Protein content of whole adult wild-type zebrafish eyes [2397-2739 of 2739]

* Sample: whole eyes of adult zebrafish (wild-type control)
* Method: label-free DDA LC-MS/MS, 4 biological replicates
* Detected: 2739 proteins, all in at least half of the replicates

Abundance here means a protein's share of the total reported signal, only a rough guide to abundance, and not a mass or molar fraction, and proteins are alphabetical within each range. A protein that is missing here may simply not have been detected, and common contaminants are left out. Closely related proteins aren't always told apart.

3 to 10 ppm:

| gene | name |
| --- | --- |
| A0A0G2KSV9 | MIF4G domain-containing protein |
| abce1 | ATP-binding cassette, sub-family E (OABP), member 1 |
| acy1 | N-acyl-L-amino-acid amidohydrolase |
| ak3 | GTP:AMP phosphotransferase AK3, mitochondrial |
| akt2 | Non-specific serine/threonine protein kinase |
| aldh1l1 | 10-formyltetrahydrofolate dehydrogenase |
| arpc4 | Actin-related protein 2/3 complex subunit 4 |
| camk2g2 | Calcium/calmodulin-dependent protein kinase |
| cfhl5 | Complement factor H-like 5 |
| col14a1a | Collagen, type XIV, alpha 1a |
| cstf3 | Cleavage stimulation factor, 3 pre-RNA, subunit 3 |
| dhrs7 | Dehydrogenase/reductase (SDR family) member 7 |
| dnajc6 | DnaJ (Hsp40) homolog, subfamily C, member 6 |
| dtnbp1a | Dysbindin-A |
| fam114a1 | Family with sequence similarity 114 member A1 |
| fn3krp | Protein-ribulosamine 3-kinase |
| gad1b | Glutamate decarboxylase 1b |
| gbf1 | Golgi brefeldin A-resistant guanine nucleotide exchange factor 1 |
| gcshb | Glycine cleavage system H protein |
| gja8b | Gap junction protein |
| glmna | Glomulin, FKBP-associated protein a |
| gstz1 | Maleylacetoacetate isomerase |
| hmbsb | Hydroxymethylbilane synthase |
| hook2 | Hook microtubule-tethering protein 2 |
| hspg2 | Heparan sulfate proteoglycan 2 |
| igsf8 | Immunoglobulin superfamily, member 8 |
| itih3b | Inter-alpha-trypsin inhibitor heavy chain 3b |
| jupb | Junction plakoglobin |
| lrrc47 | Leucine-rich repeat-containing 47 |
| map2k2b | Mitogen-activated protein kinase kinase 2b |
| map6b | Microtubule-associated protein 6b |
| map7d3 | MAP7 domain-containing 3 |
| mob1bb | Chromosome 2 open reading frame 6 |
| mthfd1b | C-1-tetrahydrofolate synthase, cytoplasmic |
| myhb | Myosin, heavy chain b |
| myoz1b | Myozenin 1b |
| naa50 | N-alpha-acetyltransferase 50 |
| ndufaf4 | NADH dehydrogenase [ubiquinone] 1 alpha subcomplex assembly factor 4 |
| npm1b | Nucleophosmin |
| osbp | Oxysterol-binding protein |
| pdcd4a | Programmed cell death protein 4 |
| pdk1 | Protein-serine/threonine kinase |
| pfkmb | ATP-dependent 6-phosphofructokinase |
| plaa | Phospholipase A2-activating protein |
| plxna1a | Plexin A1a |
| podxl | Podocalyxin |
| polr2b | DNA-directed RNA polymerase subunit beta |
| ppil3 | Peptidyl-prolyl cis-trans isomerase |
| ppp2r2aa | Serine/threonine-protein phosphatase 2A 55 kDa regulatory subunit B |
| prkar1ab | Protein kinase, cAMP-dependent, regulatory, type I, alpha (tissue-specific extinguisher 1) b |
| rnaset2 | Ribonuclease T2 |
| rogdi | Protein rogdi homolog |
| rpz | Protein rapunzel |
| samm50 | SAMM50 sorting and assembly machinery component |
| sec31b | SEC31 homolog B, COPII coat complex component |
| sf3b2 | Splicing factor 3b, subunit 2 |
| sf3b4 | Splicing factor 3b, subunit 4 |
| sgip1a | Endophilin-3-interacting protein |
| sh3gl1b | SH3-domain GRB2-like 1b |
| sh3glb2a | SH3-domain GRB2-like endophilin B2a |
| si:ch211-212k18.4 | Uncharacterized protein |
| si:ch211-66k16.27 | Si:ch211-66k16.27 |
| si:ch73-43g23.1 |  |
| si:dkey-222l13.1 | Si:dkey-222l13.1 |
| si:dkey-240h12.4 | Si:dkey-240h12.4 |
| snrpd3l | Small nuclear ribonucleoprotein Sm D3 |
| spp1 | Secreted phosphoprotein 1 |
| stx12l | Syntaxin 12,-like |
| stxbp2 | Syntaxin-binding protein 2 |
| sugt1 | SGT1 homolog, MIS12 kinetochore complex assembly cochaperone |
| tmed7 | Transmembrane p24-trafficking protein 7 |
| tmem38b | Uncharacterized protein |
| tnnc2 | Fast skeletal muscle troponin C |
| trub1 | TruB pseudouridine (psi) synthase family member 1 |
| u2af2a | U2 snRNP auxiliary factor large subunit |
| ube2kb | E2 ubiquitin-conjugating enzyme |
| ubqln4 | Ubiquilin 4 |
| uggt2 | Uncharacterized protein |
| umps | OMPdecase |
| upp1 | Uridine phosphorylase |
| usp47 | Ubiquitin-specific peptidase 47 |
| vbp1 | Prefoldin subunit 3 |
| vps26bl | Vacuolar protein sorting-associated protein 26B-like |
| zyx | Zyxin |

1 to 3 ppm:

| gene | description |
| --- | --- |
| abhd14a | Protein ABHD14A |
| abi1a | Abl-interactor 1a |
| acaa1 | Acaa1 protein |
| acaca | Acetyl-CoA carboxylase |
| acads | Acyl-CoA dehydrogenase short chain |
| acin1b | Apoptotic chromatin condensation inducer 1b |
| acot13 | Acyl-CoA thioesterase 13 |
| actl6a | Actin-like 6A |
| afdna | Afadin, adherens junction formation factor a |
| ago3a | Protein argonaute-3 |
| ahsa1b | AHA1, activator of heat shock protein ATPase homolog 1b |
| aipl1 | Aryl-hydrocarbon-interacting protein-like 1 |
| aktip | AKT-interacting protein |
| aox6 | Aldehyde oxidase 6 |
| ap3m1 | AP-3 complex subunit mu-1 |
| apc | APC regulator of WNT-signaling pathway |
| arfgap2 | ADP-ribosylation factor GTPase-activating protein 2 |
| arpc1b | Actin-related protein 2/3 complex subunit |
| arvcfb | ARVCF delta catenin family member b |
| asah1b | N-acylsphingosine amidohydrolase (acid ceramidase) 1b |
| asap1b | ArfGAP with SH3 domain, ankyrin repeat and PH domain 1b |
| atad3 | ATPase family AAA domain-containing 3 |
| atl3 | Atlastin 3 |
| b3glcta | Beta 3-glucosyltransferase a |
| bdh1 | 3-hydroxybutyrate dehydrogenase, type 1 |
| birc6 | Baculoviral IAP repeat-containing 6 |
| bloc1s2 | Biogenesis of lysosomal organelles complex-1, subunit 2 |
| blvra | Biliverdin reductase A |
| brd3a | Bromodomain-containing 3a |
| bzw1a | eIF5-mimic protein 2-A |
| c4b | Complement 4B (Chido blood group) |
| cabp5a | Calcium-binding protein 5a |
| camk1a | Calcium/calmodulin-dependent protein kinase Ia |
| capn1 | Calcium-activated neutral proteinase 1 |
| carhsp1 | Calcium-regulated heat stable protein 1 |
| cd2ap | CD2-associated protein |
| chmp4ba | Charged multivesicular body protein 4Ba |
| chtopa | Chromatin target of PRMT1a |
| cngb1b | Cyclic nucleotide-gated channel subunit beta 1b |
| cnot2 | CCR4-NOT transcription complex, subunit 2 |
| col18a1a | Collagen type XVIII alpha 1 chain a |
| cox6b1 | Cytochrome c oxidase subunit |
| cspg5b | Chondroitin sulfate proteoglycan 5b |
| ctsk | Cathepsin K |
| dag1 | Alpha-dystroglycan |
| decr1 | 2,4-dienoyl CoA reductase 1, mitochondrial |
| dglucy | D-glutamate cyclase |
| dhx15 | RNA helicase |
| dlg2 | Disks large homolog 2 |
| dlg4 | Disks large homolog 4 |
| dlgap4a | Discs, large (Drosophila) homolog-associated protein 4a |
| dock9b | Dedicator of cytokinesis 9b |
| dpp9 | Dipeptidyl-peptidase 9 |
| drap1 | DR1-associated protein 1 (negative cofactor 2 alpha) |
| dsc2l | Desmocollin 2-like protein |
| eef1a1b | Elongation factor 1-alpha |
| eef1a2 | Elongation factor 1-alpha |
| ehd4 | EH-domain-containing 4 |
| eif3m | Eukaryotic translation initiation factor 3 subunit M |
| eif4bb | Eukaryotic translation initiation factor 4Bb |
| eif4ebp3l | Eukaryotic translation initiation factor 4E-binding protein 3-like |
| epb41b | Protein 4.1 |
| exoc3 | Exocyst complex component 3 |
| fam234a | Family with sequence similarity 234 member A |
| fgf1a | Multifunctional fusion protein |
| fkbp9 | Peptidylprolyl isomerase |
| fto | Alpha-ketoglutarate-dependent dioxygenase FTO |
| gabarapl2 | GABA(A) receptor-associated protein-like 2 |
| gga1 | Golgi-associated, gamma adaptin ear-containing, ARF-binding protein 1 |
| glg1a | Golgi apparatus protein 1 |
| gpt2l | Alanine aminotransferase 2-like |
| grk3 | G protein-coupled receptor kinase |
| grsf1 | G-rich RNA sequence-binding factor 1 |
| gspt1l | G1 to S phase transition 1 |
| gstt1a | Glutathione transferase |
| gtf2f2a | General transcription factor IIF, polypeptide 2a |
| guca1b | Guanylate cyclase activator 1B |
| gulp1 | PTB domain-containing engulfment adapter protein 1 |
| hbae4 | Hemoglobin subunit alpha-D-like |
| hpgd | 15-hydroxyprostaglandin dehydrogenase |
| hrc | Histidine-rich calcium-binding protein |
| hsf1 | Heat shock transcription factor 1 |
| hsp70.3 | Heat shock cognate 70-kd protein, tandem duplicate 3 |
| hspa14 | Heat shock 70 kDa protein 14 |
| htt | Huntingtin |
| idh3g | Isocitrate dehydrogenase |
| idi1 | Isopentenyl-diphosphate Delta-isomerase |
| iglon5 | Zgc:110372 |
| ilf3a | Interleukin enhancer-binding factor 3a |
| impdh2 | Inosine-5'-monophosphate dehydrogenase 2 |
| itga1 | Integrin, alpha 1 |
| itgb2 | Integrin beta |
| kyat3 | Kynurenine--oxoglutarate transaminase 3 |
| lactbl1b | Lactamase, beta-like 1b |
| lbr | Lamin B receptor |
| lman2 | Lectin, mannose-binding 2 |
| lman2lb | Lectin, mannose-binding 2-like b |
| LOC100534815 | Uncharacterized protein |
| LOC103911241 | Cysteine-S-conjugate beta-lyase 2 |
| LOC792613 | Chemerin |
| lztfl1 | Leucine zipper transcription factor-like protein 1 |
| macf1a | Microtubule actin crosslinking factor 1a |
| madd | MAP kinase-activating death domain protein |
| matr3l1.1 | Matrin 3-like 1.1 |
| mbd3b | Methyl-CpG-binding domain protein 3b |
| metap1 | Methionine aminopeptidase |
| mia3 | MIA SH3 domain ER export factor 3 |
| mpp2b | Membrane protein, palmitoylated 2b (MAGUK p55 subfamily member 2) |
| mpzl1l | Myelin protein zero-like 1 like |
| myha | Myosin, heavy chain a |
| mylka | Myosin light chain kinase, smooth muscle |
| nasp | Nuclear autoantigenic sperm protein (histone-binding) |
| ndrg3a | N-myc downstream regulated family member 3a |
| nop56 | Nucleolar protein 56 |
| nsfb | Vesicle-fusing ATPase |
| nsun2 | NOL1/NOP2/Sun domain family member 2 |
| nt5c2l1 | 5-nucleotidase, cytosolic II,-like 1 |
| nudt14 | Nudix (nucleoside diphosphate-linked moiety X)-type motif 14 |
| nudt2 | Bis(5-nucleosyl)-tetraphosphatase [asymmetrical] |
| nup205 | Nucleoporin 205 |
| nup210 | Nucleoporin 210 |
| nup93 | Nuclear pore complex protein Nup93 |
| otub1a | Ubiquitin thioesterase |
| pah | Phe-4-monooxygenase |
| pex19 | Peroxisomal biogenesis factor 19 |
| phf5a | PHD finger protein 5A |
| phyhipl | Phytanoyl-CoA hydroxylase-interacting protein-like |
| pmpcb |  |
| polb | DNA polymerase beta |
| polr2j | Polr2j protein |
| polr2l | DNA-directed RNA polymerases I, II, and III subunit RPABC5 |
| ppp1cab | Serine/threonine-protein phosphatase |
| ppp1r12a | Protein phosphatase 1 regulatory subunit 12A |
| ppp3ca | Serine/threonine-protein phosphatase |
| ppp4cb | Serine/threonine-protein phosphatase 4 catalytic subunit B |
| prkaa1 | Acetyl-CoA carboxylase kinase |
| prkar1b | Protein kinase, cAMP-dependent, regulatory, type I, beta |
| prom1a | Prominin-1-A |
| prph | Peripherin |
| pycard | Apoptosis-associated speck-like protein containing a CARD |
| rabggtb | Geranylgeranyl transferase type-2 subunit beta |
| rae1 | mRNA export factor |
| rbb4l | Retinoblastoma-binding protein 4,-like |
| rcc2 | Protein RCC2 homolog |
| rhot2 | Mitochondrial Rho GTPase 2 |
| rimoc1 | RAB7A-interacting MON1-CCZ1 complex subunit 1 |
| rrbp1a | Ribosome-binding protein 1a |
| rtf1 | RTF1 homolog, Paf1/RNA polymerase II complex component |
| scn12aa | Sodium channel protein |
| scn2b | Sodium channel, voltage-gated, type II, beta |
| sf3a3 | Splicing factor 3a, subunit 3 |
| si:ch1073-111c8.3 | Si:ch1073-111c8.3 |
| si:ch211-113e8.11 | Si:ch211-113e8.11 |
| si:ch211-186e20.2 |  |
| si:ch73-22o12.1 | Nectin cell adhesion molecule 3 |
| si:ch73-236c18.9 | Deoxynucleoside triphosphate triphosphohydrolase SAMHD1 isoform X1 |
| si:ch73-265h17.2 | Si:ch73-265h17.2 |
| si:dkey-17o15.2 | Forty-two-three domain-containing protein 1 |
| si:dkey-82j4.2 | Si:dkey-82j4.2 |
| si:dkey-91m11.5 | Uncharacterized protein |
| slc24a1 | Solute carrier family 24 member 1 |
| slc8a4a | Ncx4a |
| sltm | SAFB-like, transcription modulator |
| snrpf | Sm protein F |
| spag1a | Sperm-associated antigen 1A |
| spegb | Striated muscle-enriched protein kinase b |
| stag1b | Stromal antigen 1b |
| stat1a | Signal transducer and activator of transcription |
| strn3 | Striatin, calmodulin-binding protein 3 |
| stxbp5a | Syntaxin-binding protein 5a (tomosyn) |
| syn2a | Synapsin IIa |
| syne3 | Spectrin repeat-containing, nuclear envelope family member 3 |
| syt5b | Synaptotagmin Vb |
| tes | Testin |
| thy1 | Thy-1 cell surface antigen |
| tiprl | TIP41-like protein |
| tnpo3 | Transportin 3 |
| tns1b | Tensin 1b |
| tomm34 | Translocase of outer mitochondrial membrane 34 |
| top1l | DNA topoisomerase I |
| tsc22d1 | TSC22 domain family, member 1 |
| ttn.1 | Titin, tandem duplicate 1 |
| txndc9 | Thioredoxin domain-containing 9 |
| tyr | Tyrosinase |
| ube2v1 | Ubiquitin-conjugating enzyme E2 variant 1 |
| ugt5e1 | UDP-glucuronosyltransferase |
| ush1c | Usher syndrome 1C |
| vac14 | Protein VAC14 homolog |
| vps37a | VPS37A subunit of ESCRT-I |
| vps72a | Transcription factor-like 1 |
| vwa5a | von Willebrand factor A domain-containing 5A |
| wdr44 | WD repeat-containing protein 44 |
| wnk1b | Non-specific serine/threonine protein kinase |
| wu:fb16f03 | Uncharacterized protein |
| xrn2 | 5-3 exoribonuclease |
| zgc:100864 | GDP-4-keto-6-deoxy-D-mannose-3,5-epimerase-4-reductase |
| zgc:77486 | Perilipin |

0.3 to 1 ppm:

| gene name | description |
| --- | --- |
| abhd16a | Alpha/beta hydrolase domain-containing protein 16A |
| akap1b | A kinase (PRKA) anchor protein 1b |
| ank1a | Ankyrin 1, erythrocytic a |
| arhgef1b | Rho guanine nucleotide exchange factor (GEF) 1b |
| bcam | Basal cell adhesion molecule (Lutheran blood group) |
| cab39 | Calcium-binding protein 39 |
| cacna2d1a | Calcium channel, voltage-dependent, alpha 2/delta subunit 1a |
| cadm4 | Cell adhesion molecule 4 |
| col10a1b | Collagen, type X, alpha 1b |
| col9a3 | Elastin |
| cops7a | COP9 constitutive photomorphogenic homolog subunit 7A |
| coro1a | Coronin |
| ddx39b | RNA helicase |
| dlg1l | Discs large homolog 1-like protein |
| dnajc7 | DnaJ (Hsp40) homolog, subfamily C, member 7 |
| dnase2 | Deoxyribonuclease II |
| gapvd1 | GTPase-activating protein and VPS9 domains 1 |
| gpc1b | Glypican-1 |
| hdac8 | Phosphorylase b kinase regulatory subunit |
| herc4 | HECT and RLD domain-containing E3 ubiquitin protein ligase 4 |
| mid1 | E3 ubiquitin-protein ligase Midline-1 |
| mon2 | Protein MON2 homolog |
| myo1b | Myosin IB |
| naa15a | N-alpha-acetyltransferase 15, NatA auxiliary subunit a |
| nefmb | 160 kDa neurofilament protein |
| npl | N-acetylneuraminate lyase |
| nup153 | Nucleoporin 153 |
| osbpl7 | Oxysterol-binding protein-like 7 |
| pafah1b1a | Lissencephaly-1 homolog A |
| pclob | Piccolo presynaptic cytomatrix protein b |
| pnp5b | Purine nucleoside phosphorylase |
| polr2a | DNA-directed RNA polymerase subunit |
| ppp2r5ea | Serine/threonine protein phosphatase 2A regulatory subunit |
| ppp6r2a | Protein phosphatase 6, regulatory subunit 2a |
| prkdc | DNA-dependent protein kinase catalytic subunit |
| prss16 | Serine protease 16 |
| psmb7 | Proteasome subunit beta |
| psmd5 | 26S proteasome non-ATPase regulatory subunit 5 |
| puraa | Pur-alpha |
| rhogb | Ras homolog family member Gb |
| rnf20 | E3 ubiquitin protein ligase |
| ro60 | Ro60, Y RNA-binding protein |
| rufy1 | RUN and FYVE domain-containing 1 |
| si:ch211-153b23.5 | Si:ch211-153b23.5 |
| si:ch211-51c14.1 | Protein kinase C and casein kinase substrate in neurons protein 3 |
| si:ch211-51e12.7 |  |
| si:dkey-29f10.1 | Protein C10 |
| snap29 | Synaptosome-associated protein 29 |
| srgap2 | SLIT-ROBO Rho GTPase-activating protein 2 |
| SUCLG2 | Succinate--CoA ligase |
| sumo2 | Small ubiquitin-related modifier 2 |
| sun1 | Sad1 and UNC84 domain-containing 1 |
| thoc1 | THO complex 1 |
| trappc3 | Trafficking protein particle complex subunit |
| tsg101a | Tumor susceptibility 101a |
| vps28 | Vacuolar protein sorting-associated protein 28 homolog |
| wbp2 | WW domain-binding protein 2 |

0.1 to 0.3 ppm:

| symbol | protein |
| --- | --- |
| arcn1a | Coatomer subunit delta |
| phospho2 | Phosphatase, orphan 2 |
| prrc2c | Proline-rich coiled-coil 2C |
| si:ch211-152l15.2 |  |
| tomm22 | Mitochondrial import receptor subunit TOM22 homolog |